## Plasma membrane proteome of developing leaf sheath in rice (Oryza sativa, cv. Nipponbare) (rows 1–274 of 1924)

Young leaf sheaths, 1–5 cm long, were dissected from tillers of field-grown rice cultivar Nipponbare, and a plasma membrane-enriched fraction was purified from them. The proteins were separated by SDS-PAGE, digested in gel slices and identified by LC-MS/MS, with abundance estimated from spectral counts. The leaf sheath wraps the younger leaves and stem, and at this stage it is still expanding and building cell wall.

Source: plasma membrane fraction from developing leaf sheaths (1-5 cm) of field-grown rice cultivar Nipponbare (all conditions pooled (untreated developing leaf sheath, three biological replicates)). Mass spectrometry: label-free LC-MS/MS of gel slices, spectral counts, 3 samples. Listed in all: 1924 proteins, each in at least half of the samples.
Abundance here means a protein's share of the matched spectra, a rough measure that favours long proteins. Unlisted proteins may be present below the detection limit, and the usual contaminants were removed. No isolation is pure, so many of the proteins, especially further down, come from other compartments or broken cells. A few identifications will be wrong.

- PIP2-1 – Probable aquaporin PIP2-1 | 17000 ppm
- OsJ_34919 – Clathrin heavy chain | 16000 ppm
- A0A0E0J095 – Tubulin alpha chain | 14000 ppm
- A0A0E0FK81 – Tubulin beta chain | 10000 ppm
- A0A0E0H479 – Aquaporin | 10000 ppm
- OsI_11398 – Uncharacterized protein | 10000 ppm
- a3 – Plasma membrane ATPase | 8800 ppm
- LOC_Os11g47760 – DnaK-type molecular chaperone hsp70-rice | 8000 ppm
- BGLU8 – Beta-glucosidase 8 | 7100 ppm
- SUS1 – Sucrose synthase 1 | 7100 ppm
- OsI_14491 – Uncharacterized protein | 6300 ppm
- A0A0E0HJY2 – Protein kinase domain-containing protein | 6200 ppm
- Os05g0429400 – Os05g0429400 protein | 6100 ppm
- A0A0E0GHL3 – Elongation factor 1-alpha | 5300 ppm
- OsI_22208 – C2 domain-containing protein | 5100 ppm
- OsI_21355 – FKS1_dom1 domain-containing protein | 5000 ppm
- A0A0E0HA89 – Cellulose synthase | 5000 ppm
- A0A0E0H8E0 – Actin | 4700 ppm
- OSJNBa0069C14.2 – Putative callose synthase 1 catalytic subunit | 4600 ppm
- Os05g0489600 – ADP-ribosylation factor 2 | 4500 ppm
- OSJNBb0014I10.6 – Putative adapter protein SPIKE1 | 4500 ppm
- A0A0E0G7F6 – Tr-type G domain-containing protein | 4400 ppm
- OsJ_25616 – Uncharacterized protein | 4200 ppm
- GHR1 – GHR1 protein | 4200 ppm
- Os04g0459000 – Os04g0459000 protein | 4100 ppm
- A0A0E0IJD3 – WD_REPEATS_REGION domain-containing protein | 3700 ppm
- Os08g0430500 – G-box binding factor | 3700 ppm
- OsI_14091 – Uncharacterized protein | 3600 ppm
- P0007F06.13 – 1,3-beta-glucan synthase component-like | 3600 ppm
- K0155C03.33 – Fasciclin-like arabinogalactan-protein-like | 3600 ppm
- P0705A05.112-2 – Os08g0564300 protein | 3500 ppm
- LOC_Os12g01700 – Leucine Rich Repeat family protein, expressed | 3500 ppm
- OsJ_12315 – 1-phosphatidylinositol 4-kinase | 3500 ppm
- Os02g0588500 – Os02g0588500 protein | 3500 ppm
- A0A3Q8M3I0 – 14-3-3 like protein | 3500 ppm
- OSIGBa0158D24.1 – Plasma membrane ATPase | 3400 ppm
- A0A0E0HLW2 – Cellulose synthase | 3400 ppm
- Os09g0482400 – Heat shock protein | 3400 ppm
- mdr11 – MDR-like ABC transporter | 3300 ppm
- P0644B06.3-1 – Calmodulin-binding protein-like | 3100 ppm
- OsI_00628 – ABC transporter domain-containing protein | 3100 ppm
- A0A0E0HXU0 – Uncharacterized protein | 3100 ppm
- P0648C09.9 – Cytosolic factor-like protein | 3000 ppm
- LOC_Os12g08170 – Dihydrolipoamide acetyltransferase component of pyruvate dehydrogenase complex | 3000 ppm
- A0A0E0IK55 – FKS1_dom1 domain-containing protein | 3000 ppm
- LOC_Os12g01200 – Leucine-rich repeat family protein, putative, expressed | 3000 ppm
- OsJ_31968 – Putative myosin | 3000 ppm
- Os08g0431300 – Dihydrolipoamide acetyltransferase component of pyruvate dehydrogenase complex | 2900 ppm
- A0A0E0I7H4 – Uncharacterized protein | 2900 ppm
- A0A0E0GX81 – Pyruvate dehydrogenase E1 component subunit alpha | 2900 ppm
- A0A1L2JKI3 – Aquaporin | 2900 ppm
- NSF – Vesicle-fusing ATPase | 2800 ppm
- A0A0E0HVK3 – Tubulin beta chain | 2800 ppm
- OsI_34261 – Monocopper oxidase-like protein SKU5 | 2700 ppm
- Os04g0574200 – OSJNBa0019K04.16 protein | 2700 ppm
- OsJ_17184 – Dihydrolipoyl dehydrogenase | 2700 ppm
- OsI_02797 – Protein kinase domain-containing protein | 2600 ppm
- MOR1 – Protein MOR1 | 2600 ppm
- Os05g0535900 – Os05g0535900 protein | 2500 ppm
- a2 – Plasma membrane ATPase | 2500 ppm
- OsI_03104 – WD_REPEATS_REGION domain-containing protein | 2500 ppm
- OsJ_09142 – AP-2 complex subunit alpha | 2500 ppm
- RPA – Phosphatase 2A regulatory A subunit | 2500 ppm
- A0A0E0GII5 – Protein kinase domain-containing protein | 2500 ppm
- A0A0E0G403 – Aquaporin NIP1-1 | 2400 ppm
- OsI_39129 – Pyruvate dehydrogenase E1 component subunit beta | 2400 ppm
- mdr12 – MDR-like ABC transporter | 2400 ppm
- A0A0E0HZM6 – Cellulose synthase | 2400 ppm
- A0A0E0HJM2 – Monocopper oxidase-like protein SKU5 | 2400 ppm
- A0A0E0GMI5 – Beta-adaptin-like protein | 2300 ppm
- OJ1177_E11.8 – Putative nitrate transporter | 2300 ppm
- A0A0E0HK07 – Major facilitator superfamily (MFS) profile domain-containing protein | 2300 ppm
- GAPC2 – Glyceraldehyde-3-phosphate dehydrogenase 2, cytosolic | 2300 ppm
- OsI_20926 – Dynamin-related protein 5A | 2300 ppm
- LOC_Os11g08090 – Armadillo/beta-catenin-like repeat family protein, expressed | 2200 ppm
- A0A0E0GKS3 – Uncharacterized protein | 2200 ppm
- TRS130 – Trafficking protein particle complex II-specific subunit 130 homolog | 2200 ppm
- KIN14L – Kinesin-like protein KIN-14L | 2200 ppm
- OJ1149_C12.24 – Putative callose synthase 1 catalytic subunit | 2100 ppm
- Os02g0109800 – Kinesin light chain-like protein | 2100 ppm
- RBOHB – Respiratory burst oxidase homolog protein B | 2100 ppm
- A0A0E0J1P0 – Adenosylhomocysteinase | 2100 ppm
- Os12g0624000 – 5-methyltetrahydropteroyltriglutamate--homocysteine methyltransferase 2 | 2100 ppm
- A0A0E0H903 – AMP-binding domain-containing protein | 2100 ppm
- OJ1191_A10.104 – Os08g0524400 protein | 2000 ppm
- RIC2 – Ras-related protein RIC2 | 2000 ppm
- Os05g0553700 – Os05g0553700 protein | 2000 ppm
- B1036C05.4 – Uncharacterized protein | 2000 ppm
- OSJNBb0033N16.4 – Atypical receptor-like kinase MARK, putative, expressed | 2000 ppm
- LOC_Os03g38000 – 40S ribosomal protein S3, putative, expressed | 2000 ppm
- H0525E10.11 – Exocyst complex component SEC5 | 1900 ppm
- OsI_24074 – CRAL-TRIO domain-containing protein | 1900 ppm
- A1YQJ3 – Enolase | 1900 ppm
- LOC_Os03g56270 – Putative receptor-like protein kinase 1 | 1900 ppm
- Os05g0135800 – Os05g0135800 protein | 1800 ppm
- OsI_20525 – Secretory carrier-associated membrane protein | 1800 ppm
- A0A0E0IML6 – RHOMBOID-like protein | 1800 ppm
- B0806H07.1 – B0806H07.1 protein | 1800 ppm
- Os06g0701100 – Os06g0701100 protein | 1800 ppm
- OsI_31831 – 60S ribosomal protein l9 | 1800 ppm
- OsI_35314 – Protein TPLATE | 1700 ppm
- OsI_26945 – Protein kinase domain-containing protein | 1700 ppm
- Os07g0180900 – Os07g0180900 protein | 1700 ppm
- SIK1 – LRR receptor-like serine/threonine-protein kinase SIK1 | 1700 ppm
- A0A0E0HPK8 – Microtubule-associated protein MAP65-1a | 1700 ppm
- OsJ_21210 – Protein kinase domain-containing protein | 1700 ppm
- LOC_Os03g47930 – Expressed protein | 1700 ppm
- Os08g0230200 – Os08g0230200 protein | 1700 ppm
- A0A0E0I1D7 – non-specific serine/threonine protein kinase | 1700 ppm
- TRS120 – Trafficking protein particle complex II-specific subunit 120 homolog | 1700 ppm
- H0814G11.12 – H0814G11.12 protein | 1700 ppm
- Os02g0285300 – Os02g0285300 protein | 1700 ppm
- OsJ_10500 – Protein kinase domain-containing protein | 1700 ppm
- OsI_10952 – ENTH domain-containing protein | 1600 ppm
- A6MZJ4 – 40S ribosomal protein S27a | 1600 ppm
- Hin1 – Harpin induced gene 1 homolog | 1600 ppm
- Os04g0663100 – Os04g0663100 protein | 1600 ppm
- A0A0E0I6J4 – PfkB domain-containing protein | 1600 ppm
- A0A0E0IE69 – Protein kinase domain-containing protein | 1600 ppm
- A0A0E0HIG2 – FAS1 domain-containing protein | 1600 ppm
- OsI_26583 – Tubulin alpha chain | 1600 ppm
- A0A0E0GV00 – 40S ribosomal protein S15 | 1600 ppm
- OsI_13267 – Dynamin-related protein 1C | 1600 ppm
- OsI_09982 – CYRIA/CYRIB Rac1 binding domain-containing protein | 1500 ppm
- SEC10 – Exocyst complex component 5 | 1500 ppm
- Os04g0649700 – Os04g0649700 protein | 1500 ppm
- A0A0E0FL85 – Dihydrolipoyl dehydrogenase | 1500 ppm
- OsI_24651 – Phytocyanin domain-containing protein | 1500 ppm
- APX1 – L-ascorbate peroxidase 1, cytosolic | 1500 ppm
- A0A0E0HE79 – Fructose-bisphosphate aldolase | 1500 ppm
- OSJNBb0078C13.14 – Putative vacuolar sorting receptor protein | 1500 ppm
- OsJ_23097 – Uncharacterized protein | 1400 ppm
- OsI_13426 – Endoglucanase | 1400 ppm
- Os01g0769700 – Os01g0769700 protein | 1400 ppm
- A0A0E0I2F0 – SEC7 domain-containing protein | 1400 ppm
- P0406D01.114 – Exocyst complex component Sec8-like | 1400 ppm
- OsI_24796 – Protein kinase domain-containing protein | 1400 ppm
- A0A0E0GSN6 – Coatomer subunit alpha | 1400 ppm
- LOC_Os10g23100 – Os10g0377400 protein | 1400 ppm
- A0A0E0H8R3 – WEB family protein | 1400 ppm
- OsJ_10125 – Filament-like plant protein 4 | 1400 ppm
- BRI1 – Brassinosteroid LRR receptor kinase BRI1 | 1400 ppm
- OsI_05426 – ABC transporter B family member 20 | 1400 ppm
- OsJ_10249 – SH3 domain-containing protein | 1300 ppm
- OsI_22369 – dynamin GTPase | 1300 ppm
- A0A0E0HX83 – 40S ribosomal protein S18 | 1300 ppm
- OsI_29626 – 14_3_3 domain-containing protein | 1300 ppm
- OsI_04778 – Ribosomal_L18_c domain-containing protein | 1300 ppm
- OJ1540_H01.1 – Heat shock protein 90 | 1300 ppm
- A0A0E0FN63 – GTP-binding protein | 1300 ppm
- HIRL1 – Hypersensitive-induced response protein-like protein 1 | 1300 ppm
- A0A0E0FH59 – Uncharacterized protein | 1300 ppm
- Cyp2 – Peptidyl-prolyl cis-trans isomerase | 1300 ppm
- OsJ_31499 – Phospholipid-transporting ATPase | 1300 ppm
- XIAO – Probable inactive leucine-rich repeat receptor kinase XIAO | 1300 ppm
- OsI_08945 – Uncharacterized protein | 1300 ppm
- A0A0E0IGR1 – FAS1 domain-containing protein | 1300 ppm
- Os02g0787800 – diacylglycerol kinase | 1300 ppm
- LOC_Os03g42750 – Roothairless 1, putative, expressed | 1300 ppm
- OsI_22003 – Sucrose synthase | 1300 ppm
- OsJ_18429 – RING-type E3 ubiquitin transferase | 1300 ppm
- A0A0E0HEJ9 – Guanosine nucleotide diphosphate dissociation inhibitor | 1300 ppm
- A0A0E0I8R0 – Ribosomal protein L30 ferredoxin-like fold domain-containing protein | 1200 ppm
- A0A0E0G653 – C2 domain-containing protein | 1200 ppm
- A0A0E0J487 – Patatin | 1200 ppm
- Os06g0662000 – Os06g0662000 protein | 1200 ppm
- OsJ_30230 – Protein DETOXIFICATION | 1200 ppm
- LOC_Os03g15740 – Calcium-binding EF hand family protein, putative, expressed | 1200 ppm
- Os01g0120800 – Eukaryotic translation initiation factor 3 subunit A | 1200 ppm
- A0A0E0FMR1 – Calcium permeable stress-gated cation channel 1 | 1200 ppm
- OsI_36106 – Ribosomal_S7 domain-containing protein | 1200 ppm
- BIP1 – Heat shock 70 kDa protein BIP1 | 1200 ppm
- A0A0E0FTA5 – FKS1_dom1 domain-containing protein | 1200 ppm
- OsI_12908 – SEC7 domain-containing protein | 1200 ppm
- LOC_Os10g25090 – Leucine-rich repeat transmembrane protein kinase, putative, expressed | 1200 ppm
- LOC_Os03g20450 – Leucine Rich Repeat family protein, expressed | 1200 ppm
- LOC_Os03g55070.1 – UDP-glucose 6-dehydrogenase | 1200 ppm
- PIP2-2 – Probable aquaporin PIP2-2 | 1100 ppm
- A0A0E0H1D3 – PCI domain-containing protein | 1100 ppm
- Os02g0169300 – Phosphoglycerate kinase | 1100 ppm
- Os03g0200500 – Os03g0200500 protein | 1100 ppm
- OJ1191_A10.120 – Os08g0525700 protein | 1100 ppm
- A0A0E0FZY6 – RNA helicase | 1100 ppm
- Os06g0114000 – Os06g0114000 protein | 1100 ppm
- Os02g0105500 – Calmodulin-binding protein-like | 1100 ppm
- PLD2 – Phospholipase D alpha 2 | 1100 ppm
- UGP – UTP--glucose-1-phosphate uridylyltransferase | 1100 ppm
- A0A0E0I134 – Uncharacterized protein | 1100 ppm
- OsI_30989 – Uncharacterized protein | 1100 ppm
- LOC_Os10g42110 – Os10g0571300 protein | 1100 ppm
- OsI_29480 – Uncharacterized protein | 1100 ppm
- Os02g0738900 – Os02g0738900 protein | 1100 ppm
- OSJNBb0002J11.18 – OSJNBb0002J11.18 protein | 1100 ppm
- SYP132 – Syntaxin-132 | 1100 ppm
- A0A0E0H7Z0 – Exocyst subunit Exo70 family protein | 1100 ppm
- LOC_Os12g17900 – RING-type E3 ubiquitin transferase | 1100 ppm
- OsJ_12867 – Uncharacterized protein | 1100 ppm
- A0A0E0JCM8 – 5-methyltetrahydropteroyltriglutamate--homocysteine S-methyltransferase | 1100 ppm
- A0A0E0H7X8 – Protein kinase domain-containing protein | 1000 ppm
- RAC6 – Rac-like GTP-binding protein 6 | 1000 ppm
- OsI_05840 – 26S proteasome non-ATPase regulatory subunit 2 homolog | 1000 ppm
- A0A4D6C9S8 – CDC48E | 1000 ppm
- OsI_35242 – Uncharacterized protein | 1000 ppm
- OJ1136_D11.130 – Os07g0637400 protein | 1000 ppm
- OsJ_20259 – MPN domain-containing protein | 1000 ppm
- LOC_Os11g35400 – AMP-binding enzyme family protein, expressed | 1000 ppm
- CPK19 – Calcium-dependent protein kinase 19 | 1000 ppm
- Os08g0282400 – Os08g0282400 protein | 1000 ppm
- TUBB2 – Tubulin beta-2 chain | 1000 ppm
- OsJ_12355 – Protein kinase domain-containing protein | 1000 ppm
- CPK3 – Calcium-dependent protein kinase 3 | 1000 ppm
- OsJ_15259 – Protein kinase domain-containing protein | 1000 ppm
- H0801D08.7 – NADPH-protochlorophyllide oxidoreductase | 1000 ppm
- A0A0E0I6V6 – 60S acidic ribosomal protein P0 | 1000 ppm
- A0A0E0J2Y2 – 14_3_3 domain-containing protein | 1000 ppm
- PDIL1-1 – Protein disulfide isomerase-like 1-1 | 1000 ppm
- A0A0E0IFC6 – Protein NAP1 | 1000 ppm
- OsI_13324 – Uncharacterized protein | 990 ppm
- KIN14C – Kinesin-like protein KIN-14C | 980 ppm
- P0417G05.18 – Putative receptor-like kinase | 980 ppm
- OJ1175_B01.14-1 – Os02g0760200 protein | 980 ppm
- A0A0E0HMR2 – GRAM domain-containing protein | 980 ppm
- Os08g0139200 – Os08g0139200 protein | 980 ppm
- Os02g0653800 – Os02g0653800 protein | 980 ppm
- Q7X6J0 – Ribonuclease | 970 ppm
- LOC_Os03g21270 – Expressed protein | 970 ppm
- OsJ_12383 – TOG domain-containing protein | 960 ppm
- OJ1136_F03.24 – Os06g0714200 protein | 960 ppm
- Os03g0801600 – Os03g0801600 protein | 960 ppm
- ACA5 – Calcium-transporting ATPase 5, plasma membrane-type | 950 ppm
- WSS1 – Receptor protein kinase WSS1 | 950 ppm
- OsI_14137 – non-specific serine/threonine protein kinase | 950 ppm
- OsI_03315 – WD_REPEATS_REGION domain-containing protein | 940 ppm
- A0A0E0G8U5 – 14_3_3 domain-containing protein | 940 ppm
- OSJNBb0043H23.11 – Os05g0222200 protein | 940 ppm
- OsI_29787 – glycerophosphodiester phosphodiesterase | 940 ppm
- Os07g0694000 – Phosphoinositide phospholipase C | 930 ppm
- Os08g0103500 – MAP3K-like protein | 930 ppm
- PAA1 – Proteasome subunit alpha type-6 | 930 ppm
- OsI_35332 – Dirigent protein | 930 ppm
- OsI_13658 – Uncharacterized protein | 930 ppm
- OsJ_36790 – NAB domain-containing protein | 920 ppm
- LOC_Os03g16860 – 70 kDa heat shock protein | 920 ppm
- LOC_Os10g28610 – Expressed protein | 920 ppm
- A0A0E0GL83 – 40S ribosomal protein S7 | 920 ppm
- Os09g0394900 – Annexin | 920 ppm
- OSIGBa0148I18.2 – Eukaryotic translation initiation factor 3 subunit M | 920 ppm
- A0A0E0H002 – Membrane-anchored ubiquitin-fold protein | 920 ppm
- Os05g0122600 – Os05g0122600 protein | 910 ppm
- Os11g0455800 – Serine hydroxymethyltransferase | 910 ppm
- OsJ_02872 – AMP-binding domain-containing protein | 910 ppm
- Os04g0592400 – OSJNBa0009P12.17 protein | 910 ppm
- OsI_05789 – X8 domain-containing protein | 900 ppm
- OsJ_13042 – S5 DRBM domain-containing protein | 900 ppm
- OsJ_02315 – UDENN domain-containing protein | 900 ppm
- Os08g0511700 – Os08g0511700 protein | 900 ppm
- Os04g0402100 – Calnexin | 890 ppm
- OsJ_31897 – Malate dehydrogenase | 890 ppm
- OsI_18515 – 60S ribosomal protein l18 | 890 ppm
- Os06g0728600 – Calcium-binding EF hand protein-like | 880 ppm
- Os06g0550000 – Os06g0550000 protein | 870 ppm
- A0A218KL39 – Actin-1 | 870 ppm
- OSIGBa0140J09.10 – OSIGBa0140J09.10 protein | 870 ppm
- LOC_Os03g14260 – Os03g0246800 protein | 870 ppm
- OsI_36813 – Proteasome subunit alpha type | 860 ppm
- GAPC – Glyceraldehyde-3-phosphate dehydrogenase, cytosolic | 860 ppm
- PAL – Phenylalanine ammonia-lyase | 850 ppm
- Os01g0338000 – Os01g0338000 protein | 850 ppm
- 49D11.11 – Os02g0708400 protein | 840 ppm
- A0A0E0G9X9 – PfkB domain-containing protein | 840 ppm
- CSLD2 – Cellulose synthase-like protein D2 | 840 ppm
- OsRan1 – GTP-binding nuclear protein | 830 ppm
- OsI_19799 – COBRA-like protein | 830 ppm
- LGD1 – VWA domain containing protein | 830 ppm

Aquaporins (PIP2-1 and others), plasma membrane H+-ATPases and clathrin heavy chain rank near the top, as expected for a plasma membrane fraction with active endocytosis. Cellulose synthases and callose (1,3-beta-glucan) synthases are also prominent, which fits growing cells that are laying down new wall. The fraction is enriched rather than pure: tubulin, actin, HSP70, elongation factor 1-alpha and pyruvate dehydrogenase subunits are also abundant.